5579822 (Lysosomal Pro-X carboxypeptidase), Aedes aegypti

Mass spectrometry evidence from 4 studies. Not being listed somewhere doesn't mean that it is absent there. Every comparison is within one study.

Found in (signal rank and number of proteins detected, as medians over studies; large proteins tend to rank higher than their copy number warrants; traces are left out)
* Aag-2 cells (Aedes aegypti with Chikungunya virus): #120 of 1300 (1 study)
* Aag-2 cells: #500 of 1400 (1 study)
* testis (Aedes aegypti with Wolbachia pipientis): #820 of 2400 (1 study)
* larva: #500 of 860 (1 study)
* midgut: #1000 of 2900 (1 study)

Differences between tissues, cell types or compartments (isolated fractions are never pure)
* early embryo vs testis [Aedes aegypti]: 5.9× lower (n=3)